Title: Mouse embryonic stem cells three days after transfer from 2i/LIF to serum/LIF (rows 1–370 of 1110)

Ground-state mouse E14Tg2a embryonic stem cells were moved from 2i/LIF (MEK and GSK3 inhibitors plus LIF) into serum/LIF medium for three days. They were compared with cells kept in 2i/LIF. Over this period the cells move from the naïve ground state toward the mixed state typical of serum cultures.

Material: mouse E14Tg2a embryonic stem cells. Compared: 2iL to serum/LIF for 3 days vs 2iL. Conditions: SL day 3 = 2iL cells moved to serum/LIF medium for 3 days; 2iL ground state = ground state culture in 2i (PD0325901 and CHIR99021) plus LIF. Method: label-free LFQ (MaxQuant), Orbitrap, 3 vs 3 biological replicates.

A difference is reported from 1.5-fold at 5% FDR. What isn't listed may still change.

Of 4428 proteins compared, 452 were higher and 658 lower in “SL day 3” than in “2iL ground state”.

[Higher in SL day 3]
Dnmt3a (DNA (cytosine-5)-methyltransferase 3A): 170-fold, q=9e-10; Dnmt3b (DNA (cytosine-5)-methyltransferase 3B): 110-fold, q=2e-06; Dnmt3l (DNA (cytosine-5)-methyltransferase 3-like): 85-fold, q=7e-09; Peg10 (Retrotransposon-derived protein PEG10): 38-fold, q=1e-07; Lrp2 (Low-density lipoprotein receptor-related protein 2): 36-fold, q=3e-08; Emb (Embigin): 23-fold, q=9e-09; Peg3 (Paternally-expressed gene 3 protein): 17-fold, q=4e-06; Cgn (Cingulin): 17-fold, q=3e-07; Lama1 (Laminin subunit alpha-1): 17-fold, q=9e-05; S100a6 (Protein S100-A6): 14-fold, q=2e-07; Dusp9 (Dual specificity protein phosphatase): 12-fold, q=1e-07; Ina (Alpha-internexin): 11-fold, q=2e-06; Crmp1 (Dihydropyrimidinase-related protein 1): 10-fold, q=3e-08; Lin28a (Protein lin-28 homolog A): 9.8-fold, q=2e-07; Basp1 (Brain acid soluble protein 1): 8.9-fold, q=7e-08; Bcar1 (Breast cancer anti-estrogen resistance protein 1): 8.8-fold, q=3e-07; Podxl (Podocalyxin): 7.4-fold, q=4e-06; Klhl13 (Kelch-like protein 13): 6.8-fold, q=3e-07; Eras (GTPase ERas): 6.5-fold, q=1e-05.
Piezo1 (Piezo-type mechanosensitive ion channel component 1): 6.4-fold, q=2e-05; Pnp (Purine nucleoside phosphorylase): 6.2-fold, q=6e-09; Ca2 (Carbonic anhydrase 2): 6.2-fold, q=1e-08; Eno3 (Beta-enolase): 6.1-fold, q=9e-07; Slc16a3 (Monocarboxylate transporter 4): 5.9-fold, q=1e-06; Gstt2 (Glutathione S-transferase theta-2): 5.4-fold, q=9e-06; Znrd2 (Protein ZNRD2): 5.4-fold, q=8e-07; Pdlim7 (PDZ and LIM domain protein 7): 5.3-fold, q=0.0001; Lefty2 (Left-right determination factor 2): 4.9-fold, q=3e-05; Gng2 (Guanine nucleotide-binding protein G(I)/G(S)/G(O) subunit gamma-2): 4.8-fold, q=4e-05; Nudt5 (ADP-sugar pyrophosphatase): 4.7-fold, q=4e-06; Pkp2 (Plakophilin-2): 4.6-fold, q=3e-06; Epcam (Epithelial cell adhesion molecule): 4.3-fold, q=5e-07; Ada (Adenosine deaminase): 4.1-fold, q=3e-06; Palm3 (Paralemmin-3): 4-fold, q=6e-07; Utf1 (Undifferentiated embryonic cell transcription factor 1): 4-fold, q=2e-08; Plod2 (Procollagen-lysine,2-oxoglutarate 5-dioxygenase 2): 4-fold, q=6e-05; Adk (Adenosine kinase): 3.9-fold, q=4e-07; Stmn2 (Stathmin-2): 3.8-fold, q=5e-05.
Folr1 (Folate receptor alpha): 3.8-fold, q=2e-05; Atp1b3 (Sodium/potassium-transporting ATPase subunit beta-3): 3.7-fold, q=1e-06; Nt5dc2 (5'-nucleotidase domain containing 2): 3.5-fold, q=6e-07; Lire1 (LINE-1 retrotransposable element ORF1 protein): 3.5-fold, q=1e-07; Ireb2 (Iron-responsive element-binding protein 2): 3.5-fold, q=2e-05; Noct (Nocturnin): 3.4-fold, q=0.0008; Soat1 (Sterol O-acyltransferase 1): 3.2-fold, q=5e-05; Capg (Macrophage-capping protein): 3.2-fold, q=1e-05; Gm17386: 3.1-fold, q=3e-06; Lgals3 (Galectin-3): 3.1-fold, q=6e-06; Nid2 (Nidogen-2): 3.1-fold, q=0.0004; Anxa2 (Annexin A2): 3-fold, q=2e-06; Pycr3 (Pyrroline-5-carboxylate reductase 3): 3-fold, q=9e-05; Pdk1 ([Pyruvate dehydrogenase (acetyl-transferring)] kinase isozyme 1, mitochondrial): 3-fold, q=2e-06; Reep6 (Receptor expression-enhancing protein 6): 2.9-fold, q=6e-05; Pls1 (Plastin-1): 2.9-fold, q=0.0004; Crip2 (Cysteine-rich protein 2): 2.9-fold, q=3e-06; Tax1bp1 (Tax1-binding protein 1 homolog): 2.9-fold, q=0.0001; Sord (Sorbitol dehydrogenase): 2.8-fold, q=4e-05.
Plec (Plectin): 2.8-fold, q=2e-08; Map1a (Microtubule-associated protein 1A): 2.8-fold, q=0.0006; Dusp3 (Dual specificity protein phosphatase 3): 2.7-fold, q=5e-05; F11r (Junctional adhesion molecule A): 2.7-fold, q=0.03; Tfe3/Mitf (Transcription factor E3): 2.7-fold, q=2e-05; Eppk1 (Epiplakin): 2.7-fold, q=0.0005; Nudt9 (ADP-ribose pyrophosphatase, mitochondrial): 2.6-fold, q=4e-05; Pphln1 (Periphilin-1): 2.6-fold, q=3e-05; L1td1 (LINE-1 type transposase domain-containing protein 1): 2.6-fold, q=2e-08; Actbl2 (Beta-actin-like protein 2): 2.6-fold, q=0.002; Usp15 (Ubiquitin carboxyl-terminal hydrolase 15): 2.6-fold, q=7e-07; Krt8 (Keratin, type II cytoskeletal 8): 2.5-fold, q=0.0001; Sparc (SPARC): 2.5-fold, q=0.001; Abcg2 (Broad substrate specificity ATP-binding cassette transporter ABCG2): 2.5-fold, q=7e-05; Zcchc3 (Zinc finger CCHC domain-containing protein 3): 2.4-fold, q=0.0003; Jmjd6 (Bifunctional arginine demethylase and lysyl-hydroxylase JMJD6): 2.4-fold, q=1e-05; Gpd1l (Glycerol-3-phosphate dehydrogenase 1-like protein): 2.4-fold, q=4e-05; Fyttd1 (UAP56-interacting factor): 2.4-fold, q=2e-05; Epha2 (Ephrin type-A receptor 2): 2.4-fold, q=2e-05.
Grb7 (Growth factor receptor-bound protein 7): 2.4-fold, q=9e-07; S100a10 (Protein S100-A10): 2.4-fold, q=0.002; Trim27 (Zinc finger protein RFP): 2.4-fold, q=0.001; Wipi2 (WD repeat domain phosphoinositide-interacting protein 2): 2.4-fold, q=0.0008; Mthfd2 (Bifunctional methylenetetrahydrofolate dehydrogenase/cyclohydrolase, mitochondrial): 2.3-fold, q=8e-06; Znf326 (DBIRD complex subunit ZNF326): 2.3-fold, q=0.0001; Qser1 (Glutamine and serine-rich protein 1): 2.3-fold, q=0.0006; Cds2 (Phosphatidate cytidylyltransferase 2): 2.3-fold, q=0.002; Memo1 (Protein MEMO1): 2.3-fold, q=2e-05; Klhdc4 (Kelch domain-containing protein 4): 2.3-fold, q=7e-06; Atl2 (Atlastin-2): 2.3-fold, q=7e-06; Usp28 (Ubiquitin carboxyl-terminal hydrolase 28): 2.3-fold, q=4e-07; Znf532 (Zinc finger protein 532): 2.3-fold, q=0.0002; Rhpn2 (Rhophilin-2): 2.3-fold, q=0.0001; Cemip2 (Cell surface hyaluronidase): 2.3-fold, q=0.002; Cmss1 (Protein CMSS1): 2.3-fold, q=0.0002.

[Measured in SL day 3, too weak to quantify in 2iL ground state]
Flnc (Filamin-C): 3/3 replicates; Enpp3 (Ectonucleotide pyrophosphatase/phosphodiesterase family member 3): 3/3 replicates; Sptbn2 (Spectrin beta chain): 3/3 replicates; Col18a1 (Collagen alpha-1(XVIII) chain): 3/3 replicates; Rps6ka6 (Ribosomal protein S6 kinase alpha-6): 3/3 replicates; Otud6b (Deubiquitinase OTUD6B): 3/3 replicates; Arhgdib (Rho GDP-dissociation inhibitor 2): 3/3 replicates; Lamtor3 (Ragulator complex protein LAMTOR3): 3/3 replicates; Esrp1 (Epithelial splicing regulatory protein 1): 3/3 replicates; Yju2 (Splicing factor YJU2): 3/3 replicates; Enox1 (Ecto-NOX disulfide-thiol exchanger 1): 3/3 replicates; Tmem167a (Protein kish-A): 3/3 replicates; H2bc26/H2bu2/H2bc21 (Histone H2B type 3-B): 3/3 replicates; Lama5 (Laminin subunit alpha-5): 3/3 replicates; Emc7 (Endoplasmic reticulum membrane protein complex subunit 7): 3/3 replicates; Dpysl3 (Dihydropyrimidinase-related protein 3): 3/3 replicates; Gja1 (Gap junction alpha-1 protein): 3/3 replicates; Slc38a2 (Sodium-coupled neutral amino acid symporter 2): 3/3 replicates; Slc39a7 (Zinc transporter SLC39A7): 3/3 replicates; Capn2 (Calpain-2 catalytic subunit): 3/3 replicates; Pcbp4 (Poly(rC)-binding protein 4): 3/3 replicates; Slc7a7 (Y+L amino acid transporter 1): 3/3 replicates; Anpep (Aminopeptidase N): 3/3 replicates; Septin6 (Septin-6): 3/3 replicates; Slc38a4 (Sodium-coupled neutral amino acid transporter 4): 3/3 replicates; Ca4 (Carbonic anhydrase 4): 3/3 replicates; Dip2b (Disco-interacting protein 2 homolog B): 3/3 replicates.
Dab2 (Disabled homolog 2): 3/3 replicates; Ptk2b (Protein-tyrosine kinase 2-beta): 3/3 replicates; Pop7 (Ribonuclease P protein subunit p20): 3/3 replicates; Cubn (Cubilin): 3/3 replicates; Zyx (Zyxin): 3/3 replicates; Bbc3 (Bcl-2-binding component 3): 3/3 replicates; Pxn (Paxillin): 3/3 replicates; Ydjc (Carbohydrate deacetylase): 3/3 replicates; Dbn1 (Drebrin): 3/3 replicates; Q91V76 (Ester hydrolase C11orf54 homolog): 3/3 replicates; Rcn3 (Reticulocalbin-3): 3/3 replicates; Akirin2 (Akirin-2): 3/3 replicates; Cldn6 (Claudin-6): 3/3 replicates; Abcb1b/Abcb1a (ATP-dependent translocase ABCB1): 3/3 replicates; Skp2 (S-phase kinase-associated protein 2): 3/3 replicates; Gng3 (Guanine nucleotide-binding protein G(I)/G(S)/G(O) subunit gamma-3): 3/3 replicates; Xpnpep3 (Xaa-Pro aminopeptidase 3): 3/3 replicates; Snapin (SNARE-associated protein Snapin): 3/3 replicates; Trh (Pro-thyrotropin-releasing hormone): 3/3 replicates; Tbc1d10a (TBC1 domain family member 10A): 3/3 replicates; Fkbp10 (Peptidyl-prolyl cis-trans isomerase FKBP10): 3/3 replicates; Trip6 (Thyroid receptor-interacting protein 6): 3/3 replicates; Gsn (Gelsolin): 3/3 replicates; Zscan4f/Zscan4c (Zinc finger and SCAN domain containing protein 4F): 3/3 replicates; Wnk3 (Serine/threonine-protein kinase WNK3): 3/3 replicates; Atp1a3 (Sodium/potassium-transporting ATPase subunit alpha-3): 3/3 replicates; Mrpl35 (Large ribosomal subunit protein bL35m): 3/3 replicates.
Rpp14 (Ribonuclease P protein subunit p14): 3/3 replicates; Lrrfip1 (Leucine-rich repeat flightless-interacting protein 1): 3/3 replicates; Klc2 (Kinesin light chain 2): 3/3 replicates; Agpat5 (1-acyl-sn-glycerol-3-phosphate acyltransferase epsilon): 3/3 replicates; Spry4 (Protein sprouty homolog 4): 3/3 replicates; Sap30l (Histone deacetylase complex subunit SAP30L): 3/3 replicates; Pecam1 (Platelet endothelial cell adhesion molecule): 3/3 replicates; Dcaf4 (DDB1- and CUL4-associated factor 4): 3/3 replicates; Rab3ip (Rab-3A-interacting protein): 3/3 replicates; Ppp1r18 (Phostensin): 3/3 replicates; Pgs1 (CDP-diacylglycerol--glycerol-3-phosphate 3-phosphatidyltransferase, mitochondrial): 3/3 replicates; Def6 (Differentially expressed in FDCP 6): 3/3 replicates; Pard6b (Partitioning defective 6 homolog beta): 3/3 replicates; Znhit2 (Zinc finger HIT domain-containing protein 2): 3/3 replicates; Ak6 (Adenylate kinase isoenzyme 6): 3/3 replicates; Spn (Leukosialin): 3/3 replicates; Rabgef1 (Rab5 GDP/GTP exchange factor): 3/3 replicates; Rarg (Retinoic acid receptor gamma): 3/3 replicates; Odc1 (Ornithine decarboxylase): 3/3 replicates; Fbxl20 (F-box/LRR-repeat protein 20): 3/3 replicates; Dgka (Diacylglycerol kinase alpha): 3/3 replicates; Agpat4 (1-acyl-sn-glycerol-3-phosphate acyltransferase delta): 3/3 replicates; Plaur (Urokinase plasminogen activator surface receptor): 3/3 replicates; Kank3 (KN motif and ankyrin repeat domain-containing protein 3): 3/3 replicates; Arhgap19 (Rho GTPase-activating protein 19): 3/3 replicates; Sytl2 (Synaptotagmin-like protein 2): 3/3 replicates; Usp26 (Ubiquitin carboxyl-terminal hydrolase 26): 3/3 replicates.
Gmeb1 (Glucocorticoid modulatory element-binding protein 1): 3/3 replicates; Dsn1 (Kinetochore-associated protein DSN1 homolog): 3/3 replicates; Znf518b (Zinc finger protein 518B): 3/3 replicates; Aff4 (AF4/FMR2 family member 4): 3/3 replicates; Rhox9 (Homeobox protein GPBOX): 3/3 replicates; Gpr107 (Protein GPR107): 3/3 replicates; Med12 (Mediator of RNA polymerase II transcription subunit 12): 3/3 replicates; Kctd20 (BTB/POZ domain-containing protein KCTD20): 3/3 replicates; Hip1r (Huntingtin-interacting protein 1-related protein): 3/3 replicates; Ankrd11 (Ankyrin repeat domain-containing protein 11): 3/3 replicates; Coro1a (Coronin-1A): 3/3 replicates.

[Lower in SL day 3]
Aldh1l1 (Cytosolic 10-formyltetrahydrofolate dehydrogenase): 110-fold, q=7e-09; Dazl (Deleted in azoospermia-like): 27-fold, q=7e-08; Bhmt (Betaine--homocysteine S-methyltransferase 1): 21-fold, q=3e-06; Sh3bp1 (SH3 domain-binding protein 1): 18-fold, q=2e-07; Zc3hav1 (Zinc finger CCCH-type antiviral protein 1): 14-fold, q=1e-08; Phf11 (PHD finger protein 11): 13-fold, q=2e-08; Renbp (N-acylglucosamine 2-epimerase): 11-fold, q=9e-09; Myof (Myoferlin): 11-fold, q=7e-09; Ptgfrn (Prostaglandin F2 receptor negative regulator): 10-fold, q=5e-07; Fabp3 (Fatty acid-binding protein, heart): 9.8-fold, q=5e-08; Cpt1a (Carnitine O-palmitoyltransferase 1, liver isoform): 9.2-fold, q=2e-08; Pdp2 ([Pyruvate dehydrogenase [acetyl-transferring]]-phosphatase 2, mitochondrial): 9-fold, q=5e-06; Ehhadh (Peroxisomal bifunctional enzyme): 8.8-fold, q=3e-07; Smtnl2 (Smoothelin-like protein 2): 8.7-fold, q=5e-08; Tdrp (Testis development-related protein): 7.6-fold, q=2e-06; Palld (Palladin): 7.4-fold, q=4e-06; Selenoh (Selenoprotein H): 7.4-fold, q=1e-07; Gss (Glutathione synthetase): 6.9-fold, q=8e-08; Sh3gl2 (Endophilin-A1): 6.9-fold, q=1e-06; Mt1 (Metallothionein-1): 6.8-fold, q=4e-06; Mtarc2 (Mitochondrial amidoxime reducing component 2): 6.6-fold, q=2e-07; Gpx2 (Glutathione peroxidase 2): 6.4-fold, q=8e-06; Oas1a (2'-5'-oligoadenylate synthase 1A): 6.3-fold, q=5e-05; Lima1 (LIM domain and actin-binding protein 1): 5.8-fold, q=9e-09; Cobl (Protein cordon-bleu): 5.7-fold, q=1e-06; Acsf2 (Medium-chain acyl-CoA ligase ACSF2, mitochondrial): 5.6-fold, q=6e-08; Glb1 (Beta-galactosidase): 5.5-fold, q=5e-05; Tes (Testin): 5.1-fold, q=2e-07.
Capn1 (Calpain-1 catalytic subunit): 5.1-fold, q=2e-07; Gstm2 (Glutathione S-transferase Mu 2): 5.1-fold, q=9e-09; Ftl1 (Ferritin light chain 1): 5-fold, q=2e-07; Tdh (L-threonine 3-dehydrogenase, mitochondrial): 5-fold, q=7e-09; Ckb (Creatine kinase B-type): 4.9-fold, q=9e-09; Gprc5a (Retinoic acid-induced protein 3): 4.8-fold, q=0.0002; Bdh1 (D-beta-hydroxybutyrate dehydrogenase, mitochondrial): 4.7-fold, q=2e-08; AU022252 (Uncharacterized protein C1orf50 homolog): 4.7-fold, q=0.0004; Hk1 (Hexokinase-1): 4.7-fold, q=2e-08; Lamp2 (Lysosome-associated membrane glycoprotein 2): 4.7-fold, q=0.0002; Macroh2a1 (Core histone macro-H2A.1): 4.7-fold, q=2e-08; Tradd (Tumor necrosis factor receptor type 1-associated DEATH domain protein): 4.7-fold, q=1e-06; Crip1 (Cysteine-rich protein 1): 4.6-fold, q=3e-05; Prrc1 (Protein PRRC1): 4.6-fold, q=2e-06; Gpx1 (Glutathione peroxidase 1): 4.5-fold, q=1e-07; Decr2 (Peroxisomal 2,4-dienoyl-CoA reductase [(3E)-enoyl-CoA-producing]): 4.5-fold, q=0.008; Cat (Catalase): 4.2-fold, q=9e-09; Uap1l1 (UDP-N-acetylhexosamine pyrophosphorylase-like protein 1): 4.2-fold, q=1e-07; Tmem231 (Transmembrane protein 231): 4.1-fold, q=0.0005; Kdm3b (Lysine-specific demethylase 3B): 4.1-fold, q=3e-07; Rnf213 (E3 ubiquitin-protein ligase RNF213): 4.1-fold, q=2e-07; Alpl (Alkaline phosphatase, tissue-nonspecific isozyme): 4-fold, q=1e-08; Hexb (Beta-hexosaminidase subunit beta): 4-fold, q=2e-07; Ptbp3 (Polypyrimidine tract-binding protein 3): 3.9-fold, q=3e-05; Npc2 (NPC intracellular cholesterol transporter 2): 3.8-fold, q=2e-05; Man2a1 (Alpha-mannosidase 2): 3.8-fold, q=8e-05; Scd2 (Stearoyl-CoA desaturase 2): 3.8-fold, q=3e-06; Elf2 (ETS-related transcription factor Elf-2): 3.8-fold, q=0.001.
Rcn1 (Reticulocalbin-1): 3.8-fold, q=8e-08; Nfatc2ip (NFATC2-interacting protein): 3.8-fold, q=4e-07; Kras (GTPase KRas): 3.8-fold, q=0.002; Hexa (Beta-hexosaminidase subunit alpha): 3.8-fold, q=5e-06; Gabarapl2 (Gamma-aminobutyric acid receptor-associated protein-like 2): 3.8-fold, q=3e-07; Bcat1 (Branched-chain-amino-acid aminotransferase, cytosolic): 3.7-fold, q=2e-08; Bag3 (BAG family molecular chaperone regulator 3): 3.7-fold, q=4e-07; Ckmt1 (Creatine kinase U-type, mitochondrial): 3.7-fold, q=3e-06; Plbd2 (Putative phospholipase B-like 2): 3.7-fold, q=1e-05; Ndufs6 (NADH dehydrogenase [ubiquinone] iron-sulfur protein 6, mitochondrial): 3.7-fold, q=0.0002; H6pd (GDH/6PGL endoplasmic bifunctional protein): 3.6-fold, q=0.0003; Ly75 (Lymphocyte antigen 75): 3.6-fold, q=0.001; Lnpep (Leucyl-cystinyl aminopeptidase): 3.6-fold, q=1e-05; Oat (Ornithine aminotransferase, mitochondrial): 3.6-fold, q=1e-07; Slc2a3 (Solute carrier family 2, facilitated glucose transporter member 3): 3.6-fold, q=9e-08; Slc12a7 (Solute carrier family 12 member 7): 3.5-fold, q=5e-05; Mavs (Mitochondrial antiviral-signaling protein): 3.4-fold, q=2e-06; H2afy2 (Histone H2A): 3.4-fold, q=1e-06; Ogfod3 (2-oxoglutarate and iron-dependent oxygenase domain-containing protein 3): 3.4-fold, q=4e-05; Plekhg5 (Pleckstrin homology domain-containing family G member 5): 3.4-fold, q=0.03; Add1 (Alpha-adducin): 3.4-fold, q=2e-06; Igf2bp3 (Insulin-like growth factor 2 mRNA-binding protein 3): 3.4-fold, q=3e-08; Gstp2 (Glutathione S-transferase P 2): 3.4-fold, q=2e-06; Me1 (NADP-dependent malic enzyme): 3.4-fold, q=8e-07; Echdc2 (Enoyl-CoA hydratase domain-containing protein 2, mitochondrial): 3.3-fold, q=0.0005; Pdia5 (Protein disulfide-isomerase A5): 3.3-fold, q=0.005; Anxa5 (Annexin A5): 3.3-fold, q=1e-05; Amdhd2 (N-acetylglucosamine-6-phosphate deacetylase): 3.2-fold, q=2e-05.
Ak4 (Adenylate kinase 4, mitochondrial): 3.2-fold, q=6e-07; Gna13 (Guanine nucleotide-binding protein subunit alpha-13): 3.2-fold, q=6e-07; Nqo1 (NAD(P)H dehydrogenase [quinone] 1): 3.2-fold, q=4e-07; Prxl2a (Peroxiredoxin-like 2A): 3.2-fold, q=2e-05; Rbp1 (Retinol-binding protein 1): 3.2-fold, q=0.0006; Msi1 (RNA-binding protein Musashi homolog 1): 3.2-fold, q=4e-05; Ostf1 (Osteoclast-stimulating factor 1): 3.2-fold, q=4e-06; Tdp2 (Tyrosyl-DNA phosphodiesterase 2): 3.1-fold, q=0.003; Fkbp15 (FK506-binding protein 15): 3.1-fold, q=0.0002.

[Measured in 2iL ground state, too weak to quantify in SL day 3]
Lcp1 (Plastin-2): 3/3 replicates; Eps8l2 (Epidermal growth factor receptor kinase substrate 8-like protein 2): 3/3 replicates; Rab11fip5 (Rab11 family-interacting protein 5): 3/3 replicates; Sccpdh (Saccharopine dehydrogenase-like oxidoreductase): 3/3 replicates; Ctsc (Dipeptidyl peptidase 1): 3/3 replicates; Carhsp1 (Calcium-regulated heat stable protein 1): 3/3 replicates; Tcl1a (T-cell leukemia/lymphoma protein 1A): 3/3 replicates; Spen (Msx2-interacting protein): 3/3 replicates; Gstm3 (Glutathione S-transferase Mu 3): 3/3 replicates; Tmsb10 (Thymosin beta-10): 3/3 replicates; Ca13 (Carbonic anhydrase 13): 3/3 replicates; Slc31a1 (High affinity copper uptake protein 1): 3/3 replicates; Plscr1 (Phospholipid scramblase 1): 3/3 replicates; Acss1 (Acetyl-coenzyme A synthetase 2-like, mitochondrial): 3/3 replicates; Lsm1 (U6 snRNA-associated Sm-like protein LSm1): 3/3 replicates; Fads1 (Acyl-CoA (8-3)-desaturase): 3/3 replicates; Nanog (Homeobox protein NANOG): 3/3 replicates.
Mtm1 (Myotubularin): 3/3 replicates; Dpp7 (Dipeptidyl peptidase 2): 3/3 replicates; Hspb8 (Heat shock protein beta-8): 3/3 replicates; Dmtn (Dematin): 3/3 replicates; M1ap (Meiosis 1 arrest protein): 3/3 replicates; Ticrr (Treslin): 3/3 replicates; Dph2 (2-(3-amino-3-carboxypropyl)histidine synthase subunit 2): 3/3 replicates; Jakmip1 (Janus kinase and microtubule-interacting protein 1): 3/3 replicates; Mlh1 (DNA mismatch repair protein Mlh1): 3/3 replicates; Urm1 (Ubiquitin-related modifier 1): 3/3 replicates; Keap1 (Kelch-like ECH-associated protein 1): 3/3 replicates; Fam98c (Family with sequence similarity 98, member C): 3/3 replicates; Fhip2a (FHF complex subunit HOOK interacting protein 2A): 3/3 replicates; Commd8 (COMM domain-containing protein 8): 3/3 replicates; Cmtm7 (CKLF-like MARVEL transmembrane domain-containing protein 7): 3/3 replicates; Cnpy4 (Protein canopy homolog 4): 3/3 replicates; Acss2 (Acetyl-coenzyme A synthetase, cytoplasmic): 3/3 replicates.
Ormdl2 (ORM1-like protein 2): 3/3 replicates; Meaf6 (Chromatin modification-related protein MEAF6): 3/3 replicates; Nt5c (5'(3')-deoxyribonucleotidase, cytosolic type): 3/3 replicates; Dclk2 (Serine/threonine-protein kinase DCLK2): 3/3 replicates; Elmo2 (Engulfment and cell motility protein 2): 3/3 replicates; Commd2 (COMM domain-containing protein 2): 3/3 replicates; Tbx3 (T-box transcription factor TBX3): 3/3 replicates; Eci2 (Enoyl-CoA delta isomerase 2): 3/3 replicates; Naga (Alpha-N-acetylgalactosaminidase): 3/3 replicates; Lpar1 (Lysophosphatidic acid receptor 1): 3/3 replicates; Caprin2 (Caprin-2): 3/3 replicates; Usp37 (Ubiquitin carboxyl-terminal hydrolase 37): 3/3 replicates; Armh3 (Armadillo-like helical domain-containing protein 3): 3/3 replicates; Tgm2 (Protein-glutamine gamma-glutamyltransferase 2): 3/3 replicates; Dyrk1a (Dual specificity tyrosine-phosphorylation-regulated kinase 1A): 3/3 replicates; Bard1 (BRCA1-associated RING domain protein 1): 3/3 replicates; Diaph2 (Protein diaphanous homolog 2): 3/3 replicates.
Msra (Mitochondrial peptide methionine sulfoxide reductase): 3/3 replicates; Csnk1e (Casein kinase I isoform epsilon): 3/3 replicates; Atp6ap2 (Renin receptor): 3/3 replicates; Erich1 (Glutamate rich 1): 3/3 replicates; Sel1l (Protein sel-1 homolog 1): 3/3 replicates; Gys1 (Glycogen [starch] synthase, muscle): 3/3 replicates; Gprasp1 (G-protein coupled receptor-associated sorting protein 1): 3/3 replicates; Pole2 (DNA polymerase epsilon subunit 2): 3/3 replicates; Nol12 (Nucleolar protein 12): 3/3 replicates; Mapda (N6-Methyl-AMP deaminase): 3/3 replicates; Ppp1r1a (Protein phosphatase 1 regulatory subunit 1A): 3/3 replicates; Pex11b (Peroxisomal membrane protein 11B): 3/3 replicates; Gmeb2 (Glucocorticoid modulatory element-binding protein 2): 3/3 replicates; Bsdc1 (BSD domain-containing protein 1): 3/3 replicates; Dffa (DNA fragmentation factor subunit alpha): 3/3 replicates; Ndufaf4 (NADH dehydrogenase [ubiquinone] 1 alpha subcomplex assembly factor 4): 3/3 replicates; Mras (Ras-related protein M-Ras): 3/3 replicates.
Slc15a1 (Solute carrier family 15 member 1): 3/3 replicates; Tgoln2/Tgoln1 (Trans-Golgi network integral membrane protein 2): 3/3 replicates; Bclaf3 (BCLAF1 and THRAP3 family member 3): 3/3 replicates; Slbp (Histone RNA hairpin-binding protein): 3/3 replicates; Ssna1 (Microtubule nucleation factor SSNA1): 3/3 replicates; Pars2 (Probable proline--tRNA ligase, mitochondrial): 3/3 replicates; Slc6a8 (Sodium- and chloride-dependent creatine transporter 1): 3/3 replicates; Ncor2 (Nuclear receptor corepressor 2): 3/3 replicates; Jak3 (Tyrosine-protein kinase JAK3): 3/3 replicates; Fcho2 (F-BAR domain only protein 2): 3/3 replicates; Fig4 (Polyphosphoinositide phosphatase): 3/3 replicates; Avl9 (Late secretory pathway protein AVL9 homolog): 3/3 replicates; Fbxw9 (F-box/WD repeat-containing protein 9): 3/3 replicates; Fam107b (Protein FAM107B): 3/3 replicates; Clcn3 (H(+)/Cl(-) exchange transporter 3): 3/3 replicates; Serpinb6c (Serpinb6c protein): 3/3 replicates; Ccdc77 (Coiled-coil domain-containing protein 77): 3/3 replicates.
Arid1b (AT-rich interactive domain-containing protein 1B): 3/3 replicates; Cln5 (Bis(monoacylglycero)phosphate synthase CLN5): 3/3 replicates; Synrg (Synergin gamma): 3/3 replicates; Arpin (Arpin): 3/3 replicates; Ahnak2: 3/3 replicates; Akt1 (RAC-alpha serine/threonine-protein kinase): 3/3 replicates; Ncam1 (Neural cell adhesion molecule 1): 3/3 replicates; Elf3 (ETS-related transcription factor Elf-3): 3/3 replicates.

Dnmt3a, Dnmt3b and Dnmt3l are the most strongly increased proteins, together with Peg10 and Lrp2. Aldh1l1, Dazl and Bhmt fall, and the naïve-associated transcription factor Tbx3 was not detected after three days in serum.